**LOC100305583 60S ribosomal protein L31, Glycine max**

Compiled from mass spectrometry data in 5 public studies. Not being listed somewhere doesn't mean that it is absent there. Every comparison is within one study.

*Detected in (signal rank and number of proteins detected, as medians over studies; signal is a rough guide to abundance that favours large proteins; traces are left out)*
• alternative protein food — rank 260 of 4300 (1 study)
• seed — rank 260 of 3500 (1 study)
• radicle — rank 310 of 3100 (1 study)
• leaf — rank 540 of 7200 (1 study)
• root — rank 520 of 5500 (1 study)